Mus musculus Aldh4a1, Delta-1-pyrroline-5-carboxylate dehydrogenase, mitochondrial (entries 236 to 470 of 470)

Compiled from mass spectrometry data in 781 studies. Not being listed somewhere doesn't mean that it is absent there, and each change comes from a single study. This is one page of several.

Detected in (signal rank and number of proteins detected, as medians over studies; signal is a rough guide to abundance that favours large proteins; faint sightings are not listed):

  peritoneal macrophages; no. 2500 of 6800 (1 study)
  bone marrow-derived macrophages; no. 2400 of 6100 (9 studies, middle half 1800 to 2700)
  cortical GFP-negative cells; no. 1900 of 3900 (2 studies, 1800 to 2000)
  bEnd.3 cells; no. 2200 of 5300 (2 studies, 2100 to 2400)
  ileum; no. 2400 of 6100 (1 study)
  posterior presomitic mesoderm; no. 2600 of 7400 (1 study)
  C2C12 myotubes; no. 2200 of 5300 (2 studies, 2100 to 2300)
  macrophages; no. 2300 of 5500 (2 studies, 1700 to 2900)
  mIMCD-3 cells; no. 2200 of 5100 (2 studies, 1700 to 2600)
  spleen T cells; no. 1800 of 3300 (1 study)
  natural killer cells; no. 2100 of 4600 (2 studies, 1900 to 2200)
  NIH-3T3 cells; no. 2400 of 6200 (2 studies, 1700 to 3200)
  CD8+ T cells; no. 2500 of 6700 (11 studies, middle half 1400 to 3100)
  medial prefrontal cortex; no. 1500 of 2400 (1 study)
  RAW264.7 cells; no. 2200 of 5100 (4 studies, 1100 to 3300)
  KP-1 cells; no. 1900 of 3600 (1 study)
  granulosa cells; no. 1800 of 3200 (1 study)
  bone marrow neutrophils; no. 2000 of 4000 (3 studies, 1700 to 2000)
  GT1-7 cells; no. 1900 of 3700 (1 study)
  inhibitory forebrain neurons; no. 2000 of 3800 (1 study)
  corpus callosum; no. 2300 of 5100 (2 studies, 1900 to 2700)
  activated B cells; no. 2800 of 7800 (2 studies, 2500 to 3200)
  Hepa 1-6 cells; no. 2800 of 7800 (1 study)
  cultured microglia; no. 2700 of 7000 (1 study)
  C2C12 cells; no. 2600 of 6100 (2 studies, 2200 to 2900)
  calvarial osteoblasts; no. 2300 of 4800 (1 study)
  Hoxb8 progenitor cells; no. 2300 of 4800 (1 study)
  muscle stem cells; no. 2600 of 5900 (2 studies, 950 to 4200)
  pericytes; no. 2400 of 5000 (1 study)
  anterior presomitic mesoderm; no. 2900 of 7500 (1 study)
  hepatoma cells; no. 3200 of 8600 (1 study)
  immortalized bone marrow-derived macrophages; no. 2400 of 4900 (3 studies, 2000 to 2500)
  KPK cells; no. 2100 of 3700 (1 study)
  brainstem; no. 2000 of 3300 (1 study)
  primary myoblasts; no. 2500 of 5000 (2 studies, 1700 to 3300)
  preCFU-E bone marrow progenitors; no. 2400 of 4400 (1 study)
  Neuro-2a cells; no. 3100 of 7200 (2 studies, 2800 to 3500)
  BV-2 cells; no. 3400 of 8100 (1 study)
  dentate gyrus granule cell layer; no. 2300 of 3700 (1 study)
  cultured hippocampal neurons; no. 2500 of 4400 (1 study)
  induced regulatory T cells; no. 2300 of 3800 (1 study)
  round spermatids; no. 3200 of 7000 (1 study)
  somites; no. 3400 of 7500 (1 study)
  hippocampal CA pyramidal cell layer; no. 2400 of 3800 (1 study)
  Th2 cells; no. 3400 of 7200 (2 studies, 3000 to 3800)
  blood myeloid cells; no. 3100 of 6000 (1 study)
  LLC cells; no. 3000 of 5500 (1 study)
  Paneth cells (Mus musculus with Salmonella enterica); no. 2800 of 4600 (1 study)
  cytotoxic T cells; no. 3300 of 6700 (4 studies, 3300 to 3800)
  MEF cells; no. 3000 of 5100 (1 study)
  preMegE bone marrow progenitors; no. 2700 of 4200 (1 study)
  MutuDC cells; no. 3400 of 6400 (1 study)
  Paneth cells; no. 2900 of 4600 (1 study)
  pancreatic cancer organoids; no. 3200 of 5100 (1 study)
  iKras PDAC cells; no. 3200 of 5100 (1 study)
  intestinal organoids; no. 3100 of 4600 (1 study)
  pancreatic cancer cells; no. 3900 of 7100 (1 study)
  head; no. 3600 of 5800 (1 study)
  MIN6 cells; no. 4400 of 8300 (1 study)
  γδT17 cells; no. 3700 of 6100 (1 study)
  Ba/F3 cells; no. 3700 of 5700 (1 study)
  BMA3.1A7 cells; no. 3800 of 5500 (1 study)
  small cell lung cancer cells; no. 3900 of 5700 (1 study)
  hippocampal graft (Homo sapiens with Mus musculus); no. 4800 of 7600 (1 study)

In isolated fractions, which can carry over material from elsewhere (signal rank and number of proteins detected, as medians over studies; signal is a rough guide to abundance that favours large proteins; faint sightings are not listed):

  kidney, extracted fraction; no. 29 of 2300 (1 study)
  liver, mitochondria; no. 30 of 1600 (9 studies, middle half 20 to 42)
  kidney, mitochondria; no. 30 of 1100 (2 studies, 15 to 44)
  primary hepatocytes, insoluble fraction; no. 43 of 2200 (1 study)
  liver, nuclear extract; no. 100 of 6500 (1 study)
  kidney, nuclear extract; no. 110 of 7200 (1 study)
  kidney tubular epithelial cells, mitochondria; no. 58 of 1400 (1 study)
  liver, cytoplasm; no. 150 of 6600 (1 study)
  brain microvessels, microvascular fragments; no. 190 of 9100 (1 study)
  liver, extracellular matrix; no. 110 of 2800 (1 study)
  liver, membranes; no. 160 of 3500 (1 study)
  heart left ventricle, soluble fraction; no. 210 of 3800 (1 study)
  skeletal muscle, mitochondria; no. 110 of 800 (2 studies, 99 to 120)
  gastrocnemius muscle, soluble fraction; no. 260 of 4300 (1 study)
  brown adipose tissue, mitochondria; no. 150 of 1100 (7 studies, 89 to 220)
  brown adipocytes, mitochondria; no. 270 of 3200 (1 study)
  skeletal muscle, cytosol; no. 190 of 1500 (1 study)
  heart, mitochondria; no. 170 of 1100 (13 studies, middle half 150 to 280)
  brain, mitochondria; no. 330 of 3100 (1 study)
  mesothelial cells, membranes; no. 520 of 6000 (1 study)
  triceps brachii muscle, soluble fraction; no. 180 of 720 (1 study)
  skeletal muscle, soluble fraction; no. 370 of 3100 (1 study)
  stem cells, chromatin; no. 480 of 4300 (1 study)
  heart, decellularized extracellular matrix; no. 400 of 2600 (1 study)
  liver, post-nuclear supernatant; no. 480 of 3800 (1 study)
  heart, membranes; no. 510 of 3800 (2 studies, 460 to 550)
  small intestinal epithelial cells, membranes; no. 680 of 6400 (1 study)
  striatum, synaptic mitochondria; no. 290 of 1000 (1 study)
  retina photoreceptor segments, photoreceptor segments; no. 530 of 3000 (1 study)
  liver, nucleus; no. 510 of 2800 (1 study)
  embryonic fibroblasts, membranes; no. 610 of 3700 (1 study)
  kidney, integral membranes; no. 430 of 1700 (1 study)
  lung, nuclear extract; no. 980 of 7400 (1 study)
  bone marrow, membranes; no. 1100 of 8500 (1 study)
  cerebral cortex, synaptosomes; no. 1100 of 6400 (2 studies, 910 to 1400)
  cerebral cortex, synaptoneurosomes; no. 1400 of 8600 (1 study)
  lung, extracellular vesicles; no. 880 of 3600 (1 study)
  mesothelial cells, cytosol; no. 970 of 4200 (1 study)
  synaptosomes; no. 820 of 3000 (1 study)
  pancreas, soluble fraction; no. 1100 of 4000 (1 study)
  hippocampus, synaptosomes; no. 1200 of 5000 (3 studies, 950 to 1300)
  brain, synaptoneurosomes; no. 1300 of 4300 (1 study)
  retina, membranes; no. 1300 of 4200 (1 study)
  small intestinal epithelial cells, cytosol; no. 1400 of 4900 (1 study)
  gonadal white adipocytes, culture medium; no. 2000 of 6900 (1 study)
  striatum, synaptosomes; no. 2200 of 7800 (1 study)
  hippocampus, cytosol; no. 2300 of 7800 (1 study)

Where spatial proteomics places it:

  mitochondrion; cortical neurons, primary neurons, kidney, liver, tibialis anterior muscle, E14TG2a cells, RAW264.7 cells

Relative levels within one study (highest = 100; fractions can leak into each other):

  liver mitochondria 100, kidney mitochondria 81, brown adipose tissue mitochondria 10, heart mitochondria 7
  right ventricle 100, left ventricle 90, left atrium 38, right atrium 34
  mesangial cells 100, podocytes 91, glomerular endothelial cells 47
  kidney 100, liver 73, heart 55, skeletal muscle 42, down to spleen 32
  kidney 100, liver 81, brain 17
  kidney 100, lung 20, spleen 1, thymus 1
  microglia 100, cultured microglia 43, BV-2 cells 28
  kidney 100, liver 90, brain 17
  kidney 100, heart 98, liver 86, skeletal muscle 33, down to small intestine 4
  sciatic nerve 100, dorsal spinal cord 37, paw skin 32, dorsal root ganglion 30
  fractions of 4T1 cells: blebbisomes 100, motile vesicles 35, 2800 g pellet 10, large extracellular vesicles 4, down to small extracellular vesicles 3

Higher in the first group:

  aorta segments of adult male Ldlr-/- mice | angiotensin II infusion vs saline | 1.6x (n=48)
  brain of C57BL/6J mice | 4 weeks vs 1 week of age | 1.6x (n=9)
  C2C12 mouse myoblast cells | Zbed6 knockout vs wild type | 1.6x
  mouse embryonic fibroblasts and early iPSC colonies during reprogramming with Yamanaka factors | CYLD-deficient vs wild-type, day 3 of reprogramming | 2.1x (n=3)
  mouse embryonic fibroblasts and early iPSC colonies during reprogramming with Yamanaka factors | CYLD-deficient vs wild-type, day 4 of reprogramming | 2.1x (n=3)
  cultured early preimplantation embryos of mice | cycloheximide (9 h) vs untreated (9 h) | 1.7x (n=2)
  immortalized mouse embryonic fibroblasts | Clpp knockout vs control, both with non-targeting siRNA | quantified only in CLPP KO (n=3)
  immortalized mouse embryonic fibroblasts | Lonp1 siRNA knockdown (48 h) vs non-targeting siRNA | quantified only in LONP1 KD (n=3)
  mouse EPP2 pancreatic cancer cells with doxycycline-induced Cas9 | Elp3 knockout vs control, both DMSO | 1.6x (n=5)
  mouse EPP2 pancreatic cancer cells with doxycycline-induced Cas9 | Ctu1 knockout vs control, both with 50 nM rapamycin | 1.9x (n=5)
  mouse EPP2 pancreatic cancer cells with doxycycline-induced Cas9 | Elp3 knockout vs control, both with 50 nM rapamycin | 2x (n=5)
  neutrophils differentiated from mouse Hoxb8 cells for 4 days vs mouse Hoxb8 cell-derived progenitors, before differentiation | day 4 neutrophils vs day 0 progenitors, control cells | 2.5x (n=3)
  cultured mouse keratinocytes co-cultured with dermal fibroblasts | Foxn1 overexpression vs GFP control, both in hypoxia | 1.6x
  kidney of C57BL/6J mice | 4 weeks vs 1 week of age | 3.2x (n=10)
  whole lenses of postnatal day 30 C57BL/6J mice vs whole lenses of postnatal day 1 C57BL/6J mice | postnatal day 30 vs postnatal day 1, wild type | 1.4x (n=3)
  liver tissue of adult male C57BL/6N mice on a chow diet | IMT vs vehicle, both on a chow diet | 1.5x (n=3)
  liver tissue of adult male C57BL/6N mice on a high-fat diet | IMT vs vehicle, both on a high-fat diet | 1.8x (n=3)
  cytoplasmic fraction of livers from 3-month-old C57BL/6 mice | p62 T352A knock-in vs p62 wild type, both with hepatocyte Atg7 knockout | 1.7x
  allograft tumors of mouse melanoma cells grown in C57BL/6 mice | Ndufs4 knockout vs non-targeting control | 1.6x (n=4)
  oocytes isolated from mouse ovaries | postnatal day 5 vs day 2 | 4.6x (n=6)
  oocytes isolated from mouse ovaries | postnatal day 15 vs day 10 | 1.9x (n=6)
  primary hepatocytes isolated from liver of adult male C57BL/6NTac mice and 2D-cultured vs liver of adult male C57BL/6NTac mice | 24 h 2D culture of primary hepatocytes vs whole liver | 1.6x (n=8)
  small intestinal crypts of young mice | dietary restriction vs ad libitum feeding | 2x (n=4)
  spleen of C57BL/6J mice | 4 weeks vs 1 week of age | 1.8x (n=10)
  subcutaneous white adipose tissue of male C57BL/6J mice | cold (5 °C) vs thermoneutral (30 °C), 3 weeks | 2.4x (n=5)
  testes of adult mice | Mov10l1 conditional knockout vs littermate control | 1.6x (n=5)
  testis of six-week-old male C57 mice | NHWD870 (4 mg/kg, 3 weeks) vs untreated | 1.3x (n=3)

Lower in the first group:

  3T3-L1 adipocytes differentiated in culture | Lactobacillus reuteri lysate vs untreated, day 8 of differentiation | 2.5x (n=4)
  aorta of Ldlr-deficient mice | high-fat diet vs regular chow diet, 6 months | 1.6x (n=4)
  primary B cells from mouse lymph nodes, activated in culture | LPS + IL-4 stimulation vs naive | 1.7x (n=3)
  primary B cells from mouse lymph nodes | activated vs naive | 2x (n=3)
  CD19+ B cells sorted from lymph nodes of adult C57BL/6 mice | LPS and IL-4 (24 h) vs naive | 3.1x (n=3)
  B cells purified from lymph nodes of adult C57BL/6 mice | anti-CD40 + IL-4 (40 h) vs naive | 2.4x (n=3)
  B cells purified from lymph nodes of adult C57BL/6 mice | anti-IgM (40 h) vs naive | 3.6x (n=3)
  B cells purified from lymph nodes of adult C57BL/6 mice | anti-IgM + anti-CD40 (40 h) vs naive | 4.7x (n=3)
  B cells purified from lymph nodes of adult C57BL/6 mice | anti-IgM + anti-CD40 + IL-4 (40 h) vs naive | 3.2x (n=3)
  B cells purified from lymph nodes of adult C57BL/6 mice | anti-IgM + IL-4 (40 h) vs naive | 1.9x (n=3)
  CD8+ T cells from wild-type mice | CD3/CD28 stimulation for 48 h vs not stimulated, Foxk1 knockout | 4.6x (n=4)
  decellularized extracellular matrix of colon from mice | DSS colitis day 10 vs healthy | 1.6x (n=5)
  isolated colonic epithelial cells of mice | epithelial Dhps deletion vs floxed control, both infected with Citrobacter rodentium | 2x (n=3)
  EpCAM+ colonic epithelial cells sorted from distal colon of C57BL/6 mice | wild-type C. rodentium-attached cells (6 dpi) vs uninfected | 2x (n=3)
  EpCAM+ colonic epithelial cells sorted from distal colon of C57BL/6 mice | CRM12 C. rodentium-attached cells (6 dpi) vs uninfected | 1.7x (n=3)
  in vitro activated cytotoxic T lymphocytes from mouse, maintained in IL-2 | Usp30 knockout vs wild type, IL-2 maintained | 2.7x (n=4)
  in vitro activated cytotoxic T lymphocytes from mouse, maintained in IL-2 | Usp30 knockout vs wild type, both restimulated with anti-CD3 for 4.5 h | 2.1x (n=4)
  in vitro activated cytotoxic T lymphocytes from mouse, maintained in IL-2 | Usp30 knockout vs wild type, both restimulated with anti-CD3 for 4.5 h plus cycloheximide | 2.2x (n=4)
  immortalized mouse embryonic fibroblasts | Lonp1 siRNA knockdown vs non-targeting siRNA, both in Clpp knockout cells | quantified only in CLPP KO (n=3)
  mouse embryonic stem cells (E14TG2a) differentiated towards epiblast-like cells | 48 h of epiblast-like cell induction vs untreated | 1.6x (n=4)
  mouse embryonic stem cells (E14TG2a) differentiated towards epiblast-like cells | 72 h of epiblast-like cell induction vs untreated | 1.6x (n=4)
  epididymal visceral white adipose tissue of mice | 8 weeks high-fat diet vs 8 weeks regular chow | 4.6x (n=5)
  epididymal visceral white adipose tissue of mice | 4 weeks high-fat diet then 4 weeks chow vs 8 weeks regular chow | 3.9x (n=5)
  ultrapure mitochondria isolated from hearts of 17-week-old mice | Ssbp1 knockout vs control | 2x (n=5)
  heart tissue of mice | heterozygous Chchd10 mutant knock-in vs wild type | 1.8x (n=4)
  heart of young mice | cardiac-specific Cox10 knockout vs wild type | 1.5x (n=5)
  Percoll-purified mitochondria from hearts of mice | Tfam knockout vs control | 2.3x (n=2)
  Percoll-purified mitochondria from hearts of mice | Mterf4 knockout vs control | 2.5x (n=4)
  Percoll-purified mitochondria from hearts of mice | Lrpprc knockout vs control | 2.2x (n=3)
  Percoll-purified mitochondria from hearts of mice | Lrpprc knockout vs control at 7 weeks of age | 1.5x (n=4)
  hearts of mice | Rbm20-R636Q homozygous (DCM) vs wild type, both given PBS | 1.4x (n=4)
  NP-40 soluble fraction of left ventricles of 14-17 week old mice | Rbm20 P635L knock-in vs wild type | 1.4x (n=6)
  NP-40 soluble fraction of left ventricles of 14-17 week old mice | Rbm20 R636Q knock-in vs wild type | 1.7x (n=6)
  immortalized bone-marrow-derived macrophages from mice | Pam3CSK4 (100 ng/mL, 6 h) vs untreated | quantified only in Untreated (n=3)
  inguinal white adipose tissue of adult male C57BL/6J mice | high-fat diet-induced obesity vs chow-fed control | 2.1x (n=5)
  intestinal epithelial cells isolated from the colon of mice | wild-type Citrobacter rodentium infection vs uninfected | 1.7x (n=2)
  mini-gut organoids grown from mouse Lgr5+ intestinal stem cells in Matrigel | differentiated enterocyte-like state (Wnt inhibition with IWP-2) vs crypt-like state (Wnt stimulation with CHIR99021) | 3.7x (n=3)
  mini-gut organoids grown in Matrigel from mouse Lgr5+ intestinal stem cells | differentiated (Wnt inhibition, IWP-2) vs crypt-like (Wnt stimulation, CHIR99021) | 4x (n=3)
  kidney of adult mice | unilateral ureteral obstruction vs sham operation | 7.5x (n=5)
  kidney of mice with hepatocyte-specific Uox deletion and control mice | liver-specific Uox knockout vs control | 1.5x (n=6)
  mitochondria isolated from liver of adult C3H/HeJ mice | DEN-induced tumor vs nontumor tissue of DEN-treated mice | 1.9x (n=9)
  liver of C57BL/6N-background mice | Apc/Smad4 intestinal cancer cachexia vs wild-type littermates, females | 1.4x (n=2)
  liver of C57BL/6N-background mice | Apc/Smad4 intestinal cancer cachexia vs wild-type littermates, males | 1.4x (n=2)
  liver of BALB/c nude mice | SEKI melanoma xenograft cachexia vs tumour-free controls, females | 1.8x (n=2)
  liver of male C57BL/6 mice | CCl4 vs olive oil control | 1.4x (n=3)
  liver of LAP-tTA/tetO-MYC mice | MYC-driven hepatocellular carcinoma (MYC on) vs normal liver (MYC off) | 7.1x (n=9)
  livers of adult female mice after 24 h fasting | hepatocyte Tsc1 knockout vs wild type | 1.3x (n=4)
  livers of adult female mice after 24 h fasting | hepatocyte Tsc1 knockout with RagA GTP vs wild type | 1.7x (n=4)
  cytoplasmic fraction of livers from 3-month-old C57BL/6 mice | hepatocyte-specific Atg7 knockout vs control | 2.1x
  cytoplasmic fraction of livers from 3-month-old C57BL/6 mice | hepatocyte Atg7 knockout with p62 S351A vs control | 1.6x
  lung of adult C57BL/6J mice | bleomycin (21 days) vs PBS, in wild type | 1.4x (n=3)
  oocyte-like cells (mini-oocytes) induced in culture from mouse embryonic stem cells vs fully grown oocytes collected from ovaries of mice | 4F mini-oocytes (day 21) vs in vivo fully grown oocytes | 3x (n=3)
  oocyte-like cells (mini-oocytes) induced in culture from mouse embryonic stem cells vs fully grown oocytes collected from ovaries of mice | 8F mini-oocytes (day 21) vs in vivo fully grown oocytes | 2.9x (n=3)
  naive CD4+ T cells purified from spleens of mice | 24 h activation with anti-CD3/CD28 vs resting, young mice | 1.9x (n=3)
  right ventricle of mice | Pkp2 conditional knockout vs control | 1.9x (n=5)
  right ventricle of adult mice | high-fat diet, L-NAME and chronic hypoxia vs standard chow diet | 1.7x (n=4)
  flow-sorted splenic CD4+ T cells from Plasmodium chabaudi-infected mice at day 6 of infection | activated (CD11a-positive) vs control (CD11a-negative) CD4+ T cells, in P2rx7 knockout mice | quantified only in P2rx7-/- control (n=3)
  superior mesenteric artery of 14-week-old mice | smooth muscle-specific LRP1 knockout vs wild type | 1.7x (n=4)
  visceral white adipose tissue of adult male C57BL/6 mice | high-fat diet vs control diet | 1.6x (n=6)

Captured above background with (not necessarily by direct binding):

  chromatin immunoprecipitates from formaldehyde-crosslinked lung of C57BL/6N mice | BMAL1 pull-down vs IgG control, ZT4 | 5.6x (n=3)
  antibody-guided proximity-labeling pull-downs from mouse RAW264.7 macrophage cells | SSBP1 antibody vs PABPC1 antibody | 3.1x (n=3)

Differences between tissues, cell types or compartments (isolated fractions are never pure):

  Mus musculus | abscess interface vs cortex, 10 days post infection | 13x lower (n=2)
  Mus musculus | brain capillary fraction vs whole brain lysate | 2.2x higher (n=4)
  Mus musculus | isolated brain endothelial cells vs full brain tissue | 3x higher (n=4)
  Mus musculus synaptic membranes | cerebellum vs hippocampus, males | 2.4x higher (n=4)
  Mus musculus | GFP-positive interneurons vs GFP-negative cells, both sham | 1.8x lower (n=6)
  Mus musculus | cTECs vs mTECs | 1.5x higher (n=3)
  Mus musculus | kidney vs brain | 5.9x higher (n=2)
  Mus musculus | kidney vs brain | 5.6x higher (n=2)
  Mus musculus | abscess vs cortex, 4 days post infection | 2.7x lower (n=3)
  Mus musculus | abscess vs cortex, 10 days post infection | 8.4x lower (n=2)
  heart tissue of mice | left atrium vs left ventricle | 2.4x lower (n=3)
  Mus musculus mitochondria | liver vs heart | 14x higher (n=5)
  Mus musculus | liver vs kidney | 1.3x lower (n=4)
  Mus musculus | liver vs brain | 4.9x higher (n=2)
  Mus musculus | liver vs brain | 5.1x higher (n=2)
  Mus musculus | lung vs kidney | 5.6x lower (n=3)
  Mus musculus nuclear extract | lung vs liver, ZT7 | 3.7x lower (n=3)
  Mus musculus nuclear extract | lung vs liver, ZT10 | 21x lower (n=3)
  Mus musculus | mesangial cells vs endothelial cells | 2.1x higher (n=5)
  Mus musculus | sorted mast cells vs total peritoneal exudate cells | 2x higher (n=6)
  Mus musculus | podocytes vs endothelial cells | 1.6x higher (n=5)
  Mus musculus | outer nuclear layer vs photoreceptor segments, in control mice | 9.1x lower (n=6)
  heart tissue of mice | right atrium vs right ventricle | 3x lower (n=3)

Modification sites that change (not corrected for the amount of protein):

  S43 phosphorylation (Q8CHT0): liver of mice | long-acting glucagon analogue vs vehicle, chow diet | 2.4x higher (n=4)